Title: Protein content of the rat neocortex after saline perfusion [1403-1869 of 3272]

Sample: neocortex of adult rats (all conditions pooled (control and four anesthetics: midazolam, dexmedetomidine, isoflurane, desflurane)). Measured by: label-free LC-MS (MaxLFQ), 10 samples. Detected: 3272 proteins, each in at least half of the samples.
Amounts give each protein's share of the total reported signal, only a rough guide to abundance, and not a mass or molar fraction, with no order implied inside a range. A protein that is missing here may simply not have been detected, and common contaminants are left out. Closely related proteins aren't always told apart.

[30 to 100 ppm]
symbol	accession	name
A0A0G2JTW1	A0A0G2JTW1	
A0A0G2JZD1	A0A0G2JZD1	
A0A1B0GWY3	A0A1B0GWY3	
Abcb8	Q5RKI8	Mitochondrial potassium channel ATP-binding subunit
Abce1	D3ZD23	ATP binding cassette subfamily E member 1
Abhd16a	Q6MG55	Phosphatidylserine lipase ABHD16A
Abi2	F1LYA6	Abl-interactor 2
Ablim1	F1LWK7	Actin-binding LIM protein 1
Ablim2	Q6KC51	Actin-binding LIM protein 2
Abracl	D3ZSL2	
Acadvl	P45953	Very long-chain specific acyl-CoA dehydrogenase, mitochondrial
Acsl1	P18163	Long-chain-fatty-acid--CoA ligase 1
Acsl3	Q63151	Fatty acid CoA ligase Acsl3
Actr10	Q5M9F7	Actin-related protein 10
Adgrl3	Q9Z173	Adhesion G protein-coupled receptor L3
Adss	D4AEP0	Adenylosuccinate synthetase isozyme 2
Afdn	O35889	Afadin
Agfg1	Q4KLH5	Arf-GAP domain and FG repeat-containing protein 1
Agpat4	Q924S1	1-acyl-sn-glycerol-3-phosphate acyltransferase delta
Aimp1	Q4G079	Aminoacyl tRNA synthetase complex-interacting multifunctional protein 1
Ak3	P29411	GTP:AMP phosphotransferase AK3, mitochondrial
Aldh18a1	D3ZIE9	
Aldh1a1	P51647	Aldehyde dehydrogenase 1A1
Aldh3a2	P30839	Aldehyde dehydrogenase family 3 member A2
Ampd2	Q02356	AMP deaminase 2
Anxa2	Q07936	Annexin A2
Anxa4	P55260	Annexin A4
Ap3s2	F1LVM4	Adaptor related protein complex 3 subunit sigma 2
Apeh	P13676	Acylamino-acid-releasing enzyme
Apex1	P43138	DNA repair nuclease/redox regulator APEX1
Api5	B1WC49	Apoptosis inhibitor 5
Aprt	P36972	Adenine phosphoribosyltransferase
Arcn1	Q66H80	Coatomer subunit delta
Arf6	P62332	ADP-ribosylation factor 6
Arhgap32	F1MAK3	Rho GTPase activating protein 32
Arhgap35	P81128	Rho GTPase-activating protein 35
Arl6ip1	Q7TMZ5	ADP-ribosylation factor like GTPase 6 interacting protein 1
Arl6ip5	Q9ES40	PRA1 family protein 3
Arl8b	Q66HA6	ADP-ribosylation factor-like protein 8B
Armc1	B0BN83	Armadillo repeat-containing protein 1
Arpp19	Q712U5	cAMP-regulated phosphoprotein 19
Asah1	Q6P7S1	Acid ceramidase
Aspa	Q9R1T5	Aspartoacylase
Ass1	P09034	Argininosuccinate synthase
Atad1	Q505J9	Outer mitochondrial transmembrane helix translocase
Atcay	Q1M168	Caytaxin
Atp5mpl	D3Z9R8	ATP synthase subunit ATP5MPL, mitochondrial
Atp6ap1	O54715	V-type proton ATPase subunit S1
Atp6v1g1	B2GUV5	V-type proton ATPase subunit G
Atxn10	Q9ER24	Ataxin-10
Banf1	Q9R1T1	Barrier-to-autointegration factor
Bcs1l	Q5XIM0	
Bola2	D4A9P7	BolA-like protein 2
Brsk2	D3ZML2	Serine/threonine-protein kinase BRSK2
Btbd17	D4A8L9	BTB domain containing 17
Btf3l4	D4A3I4	Transcription factor BTF3
Bzw1	Q6P7P5	eIF5-mimic protein 2
Cacna1e	Q07652	Voltage-dependent R-type calcium channel subunit alpha-1E
Cacnb4	D4A055	Voltage-dependent L-type calcium channel subunit beta-4
Cacng3	Q8VHX0	Voltage-dependent calcium channel gamma-3 subunit
Cacng8	Q8VHW5	Voltage-dependent calcium channel gamma-8 subunit
Calu	O35783	Calumenin
Camsap2	D4AEC2	Calmodulin-regulated spectrin-associated protein 2
Caprin1	Q5M9G3	Caprin-1
Carmil2	D3ZC15	Capping protein regulator and myosin 1 linker 2
Cars1	G3V9K0	Cysteine--tRNA ligase, cytoplasmic
Cavin1	P85125	Caveolae-associated protein 1
Cbx3	Q5RJK5	Chromobox 3
Cck	P01355	Cholecystokinin
Ccny	F1MA89	Cyclin Y
Cd82	O70352	CD82 antigen
Cd99l2	Q8R1R5	CD99 antigen-like protein 2
Cdipt	P70500	CDP-diacylglycerol--inositol 3-phosphatidyltransferase
Chmp6	D3ZDR2	Charged multivesicular body protein 6
Chordc1	D4A4T9	Cysteine and histidine-rich domain-containing protein 1
Cisd2	D4AAE9	CDGSH iron sulfur domain 2
Cit	E9PSL7	Citron rho-interacting kinase
Cnbp	P62634	CCHC-type zinc finger nucleic acid binding protein
Cntfr	Q08406	Ciliary neurotrophic factor receptor subunit alpha
Comt	P22734	Catechol O-methyltransferase
Copb2	O35142	Coatomer subunit beta'
Cops5	F7EUU4	COP9 signalosome complex subunit 5
Cops7a	G3V8Z9	COP9 signalosome subunit 7A
Cpne5	D3ZGN2	Copine-5
Crat	Q704S8	Carnitine O-acetyltransferase
Crnkl1	P63155	Crooked neck-like protein 1
Crtc1	Q157S1	CREB-regulated transcription coactivator 1
Cryab	P23928	Alpha-crystallin B chain
Cttnbp2	Q2IBD4	Cortactin-binding protein 2
Cyb5a	P00173	Cytochrome b5
Cyb5b	P04166	Cytochrome b5 type B
Cyth2	P63035	Cytohesin-2
Dag1	F1M8K0	Dystroglycan 1
Dclk2	Q5MPA9	Serine/threonine-protein kinase DCLK2
Ddost	Q641Y0	Dolichyl-diphosphooligosaccharide--protein glycosyltransferase 48 kDa subunit
Ddx17	E9PT29	RNA helicase
Ddx6	D3ZD73	Probable ATP-dependent RNA helicase DDX6
Decr1	Q64591	2,4-dienoyl-CoA reductase [(3E)-enoyl-CoA-producing], mitochondrial
Dip2b	A0A0G2JY22	Disco-interacting protein 2 homolog B
Diras1	D4A304	DIRAS family GTPase 1
Dlgap1	P97836	Disks large-associated protein 1
Dlgap4	P97839	Disks large-associated protein 4
Dnaja4	Q4QR73	DnaJ (Hsp40) homolog, subfamily A, member 4
Dnajb2	B2RYA8	LOC689593 protein
Dtna	D4A772	Dystrobrevin
Ech1	Q62651	Delta(3,5)-Delta(2,4)-dienoyl-CoA isomerase, mitochondrial
Eci1	P23965	Enoyl-CoA delta isomerase 1, mitochondrial
Eci2	Q5XIC0	Enoyl-CoA delta isomerase 2
Efr3b	F1LTW9	
Eif2s1	P68101	Eukaryotic translation initiation factor 2 subunit 1
Eif2s2	Q6P685	
Eif2s3/Eif2s3y	P81795	Eukaryotic translation initiation factor 2 subunit 3, X-linked
Eif3c	B5DFC8	Eukaryotic translation initiation factor 3 subunit C
Eif3e	Q641X8	Eukaryotic translation initiation factor 3 subunit E
Eif3j	A0JPM9	Eukaryotic translation initiation factor 3 subunit J
Eif4e	P63074	Eukaryotic translation initiation factor 4E
Eif4g3	A0A0G2JY73	Eukaryotic translation initiation factor 4 gamma, 3
Elavl1	B5DF91	ELAV-like protein 1
Elp1	Q8VHU4	Elongator complex protein 1
Eml2	Q6P6T4	Echinoderm microtubule-associated protein-like 2
Enpp6	B0BND0	Glycerophosphocholine cholinephosphodiesterase ENPP6
Epdr1	Q5XII0	Mammalian ependymin-related protein 1
Epn2	A0A0G2JXY9	Epsin 2
Erh	B2RYQ5	Enhancer of rudimentary homolog
Erlin2	B5DEH2	Erlin-2
Ethe1	B0BNJ4	
Exoc2	O54921	Exocyst complex component 2
Exoc3	Q62825	Exocyst complex component 3
Exoc4	Q62824	Exocyst complex component 4
Exoc5	P97878	Exocyst complex component 5
Exog	D3ZTW9	Nuclease EXOG, mitochondrial
Faah	P97612	Fatty-acid amide hydrolase 1
Faf2	Q5BK32	FAS-associated factor 2
Fahd1	Q6AYQ8	Oxaloacetate tautomerase FAHD1, mitochondrial
Fam120a	D4AB03	Family with sequence similarity 120 member A
Fam136a	B0BN94	Protein FAM136A
Farsb	Q68FT7	Phenylalanine--tRNA ligase beta subunit
Fbxo41	A0A0G2K9A9	F-box protein 41
Fech	D3ZBM3	Ferrochelatase
Fermt2	Q5XI19	Fermitin family homolog 2 (Drosophila)
Fhit	Q9JIX3	Bis(5'-adenosyl)-triphosphatase
Fkbp3	G3V6L9	Peptidyl-prolyl cis-trans isomerase
Fkbp8	Q3B7U9	Peptidyl-prolyl cis-trans isomerase FKBP8
Flna	C0JPT7	
Flot1	Q9Z1E1	Flotillin-1
Flot2	Q9Z2S9	Flotillin-2
Fn3krp	B2RYN1	protein-ribulosamine 3-kinase
Frrs1l	D3ZE85	DOMON domain-containing protein FRRS1L
Fsd1	B1H2A2	Fibronectin type III and SPRY domain-containing protein 1
Fubp1	Q32PX7	Far upstream element-binding protein 1
G2	F1LXC7	RIKEN cDNA D430041D05 gene like
Gabarapl2	P60522	Gamma-aminobutyric acid receptor-associated protein-like 2
Gabbr1	Q9Z0U4	Gamma-aminobutyric acid type B receptor subunit 1
Gabrg2	P18508	Gamma-aminobutyric acid receptor subunit gamma-2
Gart	G3V918	Trifunctional purine biosynthetic protein adenosine-3
Gas7	O55148	Growth arrest-specific protein 7
Gbe1	A0A0G2JTB2	1,4-alpha-glucan branching enzyme
Gclc	P19468	Glutamate--cysteine ligase catalytic subunit
Gcsh	Q5I0P2	Glycine cleavage system H protein, mitochondrial
Glg1	Q62638	Golgi apparatus protein 1
Glrx	Q9ESH6	Glutaredoxin-1
Glrx3	Q9JLZ1	Glutaredoxin-3
Gmpr	Q9Z244	GMP reductase 1
Gna13	Q6Q7Y5	Guanine nucleotide-binding protein subunit alpha-13
Gng4	M0R809	Guanine nucleotide-binding protein subunit gamma
Gnl1	Q6MG06	Guanine nucleotide-binding protein-like 1
Gorasp2	Q9R064	Golgi reassembly-stacking protein 2
Gpc1	P35053	Glypican-1
Gprc5b	D4A3F5	G protein-coupled receptor, class C, group 5, member B
Gpt	P25409	Alanine aminotransferase 1
Gpx1	P04041	Glutathione peroxidase 1
Gpx4	P36970	Phospholipid hydroperoxide glutathione peroxidase
Grin2a	Q00959	Glutamate receptor ionotropic, NMDA 2A
Grk2	F1LMA4	G protein-coupled receptor kinase
Grm2	P31421	Metabotropic glutamate receptor 2
Grm5	P31424	Metabotropic glutamate receptor 5
Grpel1	P97576	GrpE protein homolog 1, mitochondrial
Gsr	F1LRE1	glutathione-disulfide reductase
Gstt2	P30713	Glutathione S-transferase theta-2
Guk1	E9PTV0	Guanylate kinase
H2az1	P0C0S7	Histone H2A.Z
Hadh	Q9WVK7	Hydroxyacyl-coenzyme A dehydrogenase, mitochondrial
Hapln2	Q9ESM2	Hyaluronan and proteoglycan link protein 2
Hcn2	Q9JKA9	Potassium/sodium hyperpolarization-activated cyclic nucleotide-gated channel 2
Hdgf	Q8VHK7	Hepatoma-derived growth factor
Hdgfl3	Q923W4	Hepatoma-derived growth factor-related protein 3
Hdhd2	Q6QI86	Haloacid dehalogenase-like hydrolase domain-containing protein 2
Hdlbp	Q9Z1A6	Vigilin
Hibch	Q5XIE6	3-hydroxyisobutyryl-CoA hydrolase, mitochondrial
Hint3	Q8K3P7	Adenosine 5'-monophosphoramidase HINT3
Hip1r	F1LML7	Huntingtin interacting protein 1 related
Hmgcs1	P17425	Hydroxymethylglutaryl-CoA synthase, cytoplasmic
Hnrnpdl	Q3SWU3	Heterogeneous nuclear ribonucleoprotein D-like
Hnrnpll	D4A3E1	Heterogeneous nuclear ribonucleoprotein L-like
Hsbp1	Q8K3X8	Heat shock factor-binding protein 1
Hsd17b12	Q6P7R8	Very-long-chain 3-oxoacyl-CoA reductase
Hsd17b4	P97852	Peroxisomal multifunctional enzyme type 2
Hsdl2	Q4V8F9	Hydroxysteroid dehydrogenase-like protein 2
Htt	P51111	Huntingtin
Hycc2	Q4V7D4	Family with sequence similarity 126, member B
Iah1	Q711G3	Isoamyl acetate-hydrolyzing esterase 1 homolog
Ilf2	Q7TP98	Interleukin enhancer-binding factor 2
Ilf3	Q9JIL3	Interleukin enhancer-binding factor 3
Ipo9	D4A857	Importin 9
Irgq	A0A0G2K1U9	
Isoc1	Q6I7R3	Isochorismatase domain-containing protein 1
Ist1	Q568Z6	IST1 homolog
Itga6	G3V667	Integrin subunit alpha 6
Itgav	F1LZX9	Integrin subunit alpha V
Jam3	Q68FQ2	Junctional adhesion molecule C
Jpt1	Q6AXU6	Jupiter microtubule associated homolog 1
Kars1	Q5XIM7	Lysine--tRNA ligase
Kbtbd11	D4A5J1	Kelch repeat and BTB domain containing 11
Kcna1	P10499	Potassium voltage-gated channel subfamily A member 1
Kcnma1	Q62976	Calcium-activated potassium channel subunit alpha-1
Khdrbs1	Q91V33	KH domain-containing, RNA-binding, signal transduction-associated protein 1
Kiaa1549	D3Z9D0	KIAA1549 homolog
Kif5b	Q2PQA9	Kinesin-1 heavy chain
Klc2	B2GV74	Kinesin light chain
Kpna1	P83953	Importin subunit alpha-5
Kpna3	Q56R18	Importin subunit alpha
Ktn1	D4A4Z9	Kinectin 1
Kyat3	Q58FK9	Kynurenine--oxoglutarate transaminase 3
Lgi3	D3ZN61	Leucine-rich repeat LGI family, member 3
Lin7c	Q792I0	Protein lin-7 homolog C
Llgl1	Q8K4K5	Lethal(2) giant larvae protein homolog 1
LOC102554591	A0A096MJG7	
LOC682489	D4A4F9	
Lrpap1	Q99068	Alpha-2-macroglobulin receptor-associated protein
Lrrc57	Q5FVI3	Leucine-rich repeat-containing protein 57
Lrrc59	Q5RJR8	Leucine-rich repeat-containing protein 59
Map1s	P0C5W1	Microtubule-associated protein 1S
Map6d1	D3ZT16	
Map7d1	D4A644	MAP7 domain containing 1
Mapk8ip3	E9PSK7	C-Jun-amino-terminal kinase-interacting protein 3
Mapre1	Q66HR2	Microtubule-associated protein RP/EB family member 1
Marcksl1	Q9EPH2	MARCKS-related protein
Mark1	O08678	Serine/threonine-protein kinase MARK1
Mat2a	P18298	S-adenosylmethionine synthase isoform type-2
Mat2b	Q5U2R0	Methionine adenosyltransferase 2 subunit beta
Mccc2	Q5XIT9	Methylcrotonoyl-CoA carboxylase beta chain, mitochondrial
Mcts1	Q4G009	Malignant T-cell-amplified sequence 1
Me2	D3ZJH9	Malic enzyme
Mecp2	Q00566	Methyl-CpG-binding protein 2
Mfn2	Q8R500	Mitofusin-2
Micos10	B2RYW8	MICOS complex subunit Mic10
Mmut	D3ZKG1	Methylmalonyl-CoA mutase, mitochondrial
Mob4	Q9QYW3	MOB-like protein phocein
Mobp	Q63327	Myelin-associated oligodendrocyte basic protein
Mpi	Q68FX1	Mannose-6-phosphate isomerase
Mpp3	O88954	MAGUK p55 subfamily member 3
Mras	P97538	Ras-related protein M-Ras
Mri1	Q5HZE4	Methylthioribose-1-phosphate isomerase
Mrpl12	D3ZXF9	Large ribosomal subunit protein bL12m
Msn	O35763	Moesin
Mt-atp6	P05504	ATP synthase F(0) complex subunit a
Mtfr1l	Q5XII9	Mitochondrial fission regulator 1-like
Mtmr1	D3ZKK5	phosphatidylinositol-3,5-bisphosphate 3-phosphatase
Mtor	P42346	Serine/threonine-protein kinase mTOR
Mtx1	A0A0G2JU49	Metaxin-1
Nae1	F1M7W7	
Nampt	Q80Z29	Nicotinamide phosphoribosyltransferase
Ndufa11	Q80W89	NADH dehydrogenase [ubiquinone] 1 alpha subcomplex subunit 11
Ndufa3	A0A0G2KAA3	NADH dehydrogenase [ubiquinone] 1 alpha subcomplex subunit 3
Necab1	Q9ESB5	N-terminal EF-hand calcium-binding protein 1
Necab2	F1LQY6	N-terminal EF-hand calcium-binding protein 2
Nectin1	F1LNP8	Nectin-1
Nedd4	Q62940	E3 ubiquitin-protein ligase NEDD4
Nedd8	Q71UE8	Ubiquitin-like protein NEDD8
Nipsnap3b	Q5M949	Nipsnap homolog 3A (C. elegans)
Nisch	Q4G017	Nischarin
Nit2	Q497B0	Omega-amidase NIT2
Nlgn2	Q62888	Neuroligin-2
Nln	P42676	Neurolysin, mitochondrial
Nop56	Q4KLK7	Nucleolar protein 56
Ntrk2	Q63604	BDNF/NT-3 growth factors receptor
Nucb1	Q63083	Nucleobindin-1
Nudt3	Q566C7	Diphosphoinositol polyphosphate phosphohydrolase 1
Ociad1	Q5XIG4	OCIA domain-containing protein 1
Ociad2	D4A4Q4	OCIA domain containing 2
Opalin	Q56A26	Opalin
Osbp	D4A9D8	Oxysterol-binding protein
Otud7b	D3ZH40	
Pacsin2	Q9QY17	Protein kinase C and casein kinase substrate in neurons 2 protein
Paics	P51583	Bifunctional phosphoribosylaminoimidazole carboxylase/phosphoribosylaminoimidazole succinocarboxamide synthetase
Pak2	Q64303	Serine/threonine-protein kinase PAK 2
Pals2	B5DFE0	Protein associated with LIN7 2, MAGUK p55 family member
Pccb	Q68FZ8	
Pdap1	Q62785	28 kDa heat- and acid-stable phosphoprotein
Pdcd5	D4ADF5	Programmed cell death protein 5
Pdk1	Q63065	[Pyruvate dehydrogenase (acetyl-transferring)] kinase isozyme 1, mitochondrial
Pdpk1	O55173	3-phosphoinositide-dependent protein kinase 1
Pfdn5	B5DFN4	Prefoldin subunit 5
Pfdn6	Q6MGC4	Prefoldin subunit 6
Pgp	D3ZDK7	Glycerol-3-phosphate phosphatase
Pip4k2c	O88370	Phosphatidylinositol 5-phosphate 4-kinase type-2 gamma
Pitpnm2	F1LXD6	Phosphatidylinositol transfer protein, membrane-associated 2
Plaa	P54319	Phospholipase A-2-activating protein
Pld3	Q5FVH2	5'-3' exonuclease PLD3
Pllp	P47987	Plasmolipin
Plpbp	D3ZCA0	Pyridoxal phosphate homeostasis protein
Plppr4	Q7TMB7	Phospholipid phosphatase-related protein type 4
Pnpo	O88794	Pyridoxine-5'-phosphate oxidase
Ppfia2	F1M8A4	PTPRF interacting protein alpha 2
Ppm1f	Q9WVR7	Protein phosphatase 1F
Ppp1cc	P63088	Serine/threonine-protein phosphatase PP1-gamma catalytic subunit
Ppp1r12a	Q10728	Protein phosphatase 1 regulatory subunit 12A
Ppp1r21	F1LYZ8	Protein phosphatase 1 regulatory subunit 21
Prdx4	Q9Z0V5	Peroxiredoxin-4
Prickle2	F1M0J7	
Prkar1b	P81377	cAMP-dependent protein kinase type I-beta regulatory subunit
Prpf19	Q9JMJ4	Pre-mRNA-processing factor 19
Prrt3	D3ZWQ0	Proline-rich transmembrane protein 3
Psmb6	P28073	Proteasome subunit beta type-6
Psmd14	Q4V8E2	
Psmd4	O88321	
Psmd8	F1LMQ3	26S proteasome non-ATPase regulatory subunit 8
Psmd9	Q9WTV5	26S proteasome non-ATPase regulatory subunit 9
Psme1	Q63797	Proteasome activator complex subunit 1
Psph	Q5M819	Phosphoserine phosphatase
Ptk2	O35346	Focal adhesion kinase 1
Ptprn2	Q63475	Receptor-type tyrosine-protein phosphatase N2
Rab11fip5	A0A0G2K4A0	Rab11 family-interacting protein 5
Rab12	P35284	Ras-related protein Rab-12
Rab21	Q6AXT5	Ras-related protein Rab-21
Rab8b	P70550	Ras-related protein Rab-8B
Rabep1	O35550	Rab GTPase-binding effector protein 1
Rabgap1	D3ZX42	RAB GTPase activating protein 1
Rabl6	D3ZKQ4	RAB, member RAS oncogene family-like 6
Ralb	P36860	Ras-related protein Ral-B
Rangap1	F1MAA5	RAN GTPase activating protein 1
Rap1a	P62836	Ras-related protein Rap-1A
Rap1gap2	A0A0G2K0S7	RAP1 GTPase activating protein 2
Rapgef4	Q9Z1C7	Rap guanine nucleotide exchange factor 4
Rasa1	P50904	Ras GTPase-activating protein 1
Rasgrf1	P28818	Ras-specific guanine nucleotide-releasing factor 1
Rbbp4	D4A250	RB binding protein 4, chromatin remodeling factor like 1
Rbm14	M0R9Q1	RNA-binding protein 14
Rdx	E9PT65	Radixin
Rgs6	F1LS67	Regulator of G-protein signaling 6
Rhot1	A1L1L6	Mitochondrial Rho GTPase
Rpl13a	P35427	Large ribosomal subunit protein uL13
Rpl18a	P62718	Large ribosomal subunit protein eL20
Rpl19	P84100	Large ribosomal subunit protein eL19
Rpl22	P47198	Large ribosomal subunit protein eL22
Rpl27a	P18445	Large ribosomal subunit protein uL15
Rpl30	P62890	Large ribosomal subunit protein eL30
Rpl34	P11250	Large ribosomal subunit protein eL34
Rpl35	P17078	Large ribosomal subunit protein uL29
Rpl36	P39032	Large ribosomal subunit protein eL36
Rps10	P63326	Small ribosomal subunit protein eS10
Rps15	P62845	Small ribosomal subunit protein uS19
Rps21	P05765	Small ribosomal subunit protein eS21
Rps24	P62850	Small ribosomal subunit protein eS24
Rps26	P62856	Small ribosomal subunit protein eS26
Rps27/Rps27l	Q71TY3	Small ribosomal subunit protein eS27
Rras2	Q5BJU0	RAS related 2
Rrbp1	F1M853	Ribosome-binding protein 1
Ruvbl1	P60123	RuvB-like 1
S100a16	B0BMX3	
Sae1	Q6AXQ0	SUMO-activating enzyme subunit 1
Safb	O88453	Scaffold attachment factor B1
Scarb2	P27615	Lysosome membrane protein 2
Sec13	Q5XFW8	Protein SEC13 homolog
Sec24c	A0A0G2JZF0	SEC24 homolog C, COPII coat complex component
Selenbp1	Q8VIF7	Methanethiol oxidase
Setd7	D4ADE5	Histone-lysine N-methyltransferase SETD7
Sgtb	Q80W98	Small glutamine-rich tetratricopeptide repeat-containing protein beta
Sh3bgrl	B5DFD8	SH3 domain-binding glutamic acid-rich-like protein
Sh3bgrl2	A0A0G2K8I0	SH3 domain-binding glutamic acid-rich-like protein
Sh3kbp1	Q925Q9	SH3 domain-containing kinase-binding protein 1
Shroom2	Q7TP36	Protein Shroom2
Sipa1l1	O35412	Signal-induced proliferation-associated 1-like protein 1
Slc25a10	O89035	Mitochondrial dicarboxylate carrier
Slc25a20	P97521	Mitochondrial carnitine/acylcarnitine carrier protein
Slc25a46	Q5EB62	Mitochondrial outer membrane protein SLC25A46
Slc38a3	Q9JHZ9	Sodium-coupled neutral amino acid transporter 3
Slc6a7	P28573	Sodium-dependent proline transporter
Slc7a5	Q63016	Large neutral amino acids transporter small subunit 1
Slc8a3	P70549	Sodium/calcium exchanger 3
Slc9a1	P26431	Sodium/hydrogen exchanger 1
Smap1	M0RC57	Small ArfGAP 1
Smap2	B1WBX6	Smap2 protein
Snrnp70	B2RZ74	
Snrpd2	B5DES0	Small nuclear ribonucleoprotein Sm D2
Snrpd3	M0R907	Small nuclear ribonucleoprotein Sm D3
Sntb1	D3ZWC6	Beta-1-syntrophin
Snx1	Q99N27	Sorting nexin-1
Sord	P27867	Sorbitol dehydrogenase
Sort1	O54861	Sortilin
Sparcl1	P24054	SPARC-like protein 1
Src	Q9WUD9	Proto-oncogene tyrosine-protein kinase Src
Srp72	D4A7R0	Signal recognition particle subunit SRP72
Srpk2	B1WBT4	non-specific serine/threonine protein kinase
Srr	Q76EQ0	Serine racemase
Srsf2	Q6PDU1	Serine/arginine-rich splicing factor 2
Ssb	P38656	Lupus La protein homolog
Stk24	B0LT89	Serine/threonine-protein kinase 24
Stk32c	D4A3D9	Serine/threonine-protein kinase 32C
Stoml2	Q4FZT0	Stomatin-like protein 2, mitochondrial
Strn4	A0A0G2JX43	Striatin 4
Stub1	A6HD62	E3 ubiquitin-protein ligase CHIP
Stx6	Q63635	Syntaxin-6
Stx7	O70257	Syntaxin-7
Stxbp5l	D3ZU84	Syntaxin binding protein 5L
Stxbp6	D3ZCI5	Syntaxin-binding protein 6
Sypl1	Q66H18	
Syt12	P97610	Synaptotagmin-12
Tacc2	D3ZXK3	Transforming, acidic coiled-coil containing protein 2
Tbc1d10b	D3ZSY8	TBC1 domain family, member 10b
Tbc1d24	D4A3Z3	TBC1 domain family member 24
Tecpr1	Q3ZBA0	Tectonin beta-propeller repeat-containing protein 1
Tfg	Q4R1A4	TRK-fused gene protein
Them4	Q566R0	Acyl-coenzyme A thioesterase THEM4
Thrap3	Q5M7V8	Thyroid hormone receptor-associated protein 3
Thtpa	Q8CGV7	Thiamine-triphosphatase
Timm10	P62074	Mitochondrial import inner membrane translocase subunit Tim10
Timm44	O35094	Mitochondrial import inner membrane translocase subunit TIM44
Timm50	D3ZJX5	Mitochondrial import inner membrane translocase subunit TIM50
Tiprl	A2VCX1	TIP41-like protein
Tjp1	A0A0G2K2P5	Tight junction protein ZO-1
Tmed2	Q63524	Transmembrane emp24 domain-containing protein 2
Tmem11	B0BN86	Transmembrane protein 11, mitochondrial
Tmem30a	Q6AY41	Cell cycle control protein 50A
Tmem65	F1LQZ0	
Tmod1	P70567	Tropomodulin-1
Tmpo	Q62733	Lamina-associated polypeptide 2, isoform beta
Tmx1	Q52KJ9	Thioredoxin-related transmembrane protein 1
Tmx3	M0R402	Protein disulfide-isomerase TMX3
Tmx4	G3V912	Thioredoxin-related transmembrane protein 4
Tnpo2	D3ZER6	Transportin 2
Tnrc18	A0A0G2K2C6	Trinucleotide repeat containing 18
Tom1	Q5XI21	Target of myb1 homolog (Chicken)
Tpm4	P09495	Tropomyosin alpha-4 chain
Trappc3	Q5U1Z2	Trafficking protein particle complex subunit 3
Trim3	O70277	Tripartite motif-containing protein 3
Tsc22d1	P62501	TSC22 domain family protein 1
Tsfm	Q9QYU2	Elongation factor Ts, mitochondrial
Tsn	Q71SY3	Translin
Ttll12	D4A1Q9	Tubulin tyrosine ligase like 12
Tuba8	Q6AY56	Tubulin alpha-8 chain
Twf1	Q5RJR2	Twinfilin-1
Txnrd2	Q9Z0J5	Thioredoxin reductase 2, mitochondrial
Uba2	F1LS72	SUMO-activating enzyme subunit 2
Uba5	Q5M7A4	Ubiquitin-like modifier-activating enzyme 5
Uba6	D4A8H3	Ubiquitin-like modifier-activating enzyme 6
Ubap2l	E9PTR4	
Ube2k	D3ZXS8	Ubiquitin-conjugating enzyme E2K
Ube2m	D3ZNQ6	
Ube2v2	Q7M767	Ubiquitin-conjugating enzyme E2 variant 2
Ubxn1	Q499N6	UBX domain-containing protein 1
Ufm1	Q5BJP3	Ubiquitin-fold modifier 1
Upf1	A0A0U1RS25	Regulator of nonsense transcripts 1
Vgf	P20156	Neurosecretory protein VGF
Vps26a	Q6AY86	Vacuolar protein sorting-associated protein 26A
Vps28	B5DEN9	Vacuolar protein sorting-associated protein 28 homolog
Vps4a	Q793F9	Vacuolar protein sorting-associated protein 4A
Vps50	F1LSG8	Syndetin
Vps51	F1M4I4	Vacuolar protein sorting-associated protein 51 homolog
Vps52	O55166	Vacuolar protein sorting-associated protein 52 homolog
Vps53	B4F763	Vacuolar protein sorting-associated protein 53 homolog
Vta1	A0A096MKH2	Vesicle trafficking 1
Wdr13	G3V6Q3	WD repeat domain 13
Wdr44	Q9R037	WD repeat-containing protein 44
Wdr48	D3Z8C7	WD repeat-containing protein 48
Xpo7	A0A0G2JWA3	Exportin 7
Zc2hc1a	B5DF95	Zinc finger C2HC domain-containing protein 1A